Cytochrome D ubiquinol oxidase, subunit I (cydA) in Acinetobacter baumannii [D0C6M4]

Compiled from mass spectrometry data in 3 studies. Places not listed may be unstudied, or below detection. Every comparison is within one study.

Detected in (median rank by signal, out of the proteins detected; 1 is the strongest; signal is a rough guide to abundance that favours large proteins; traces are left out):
- cultured cells [rank 490 of 1800 (2 studies, 340 to 630)]

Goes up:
- cultured Acinetobacter baumannii multi-drug resistant environmental strain AB472 cells grown in LB broth | lyophilized vs flash-frozen cell pellets before bead-beating | 5.2× (n=5)

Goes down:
- Acinetobacter baumannii ATCC 19606 cells | xanthocillin X vs DMSO | 1.6× (n=4)
- whole-cell lysates of Acinetobacter baumannii AB5075 grown in LB | surA skp degP triple knockout vs wild type | 1.8× (n=3)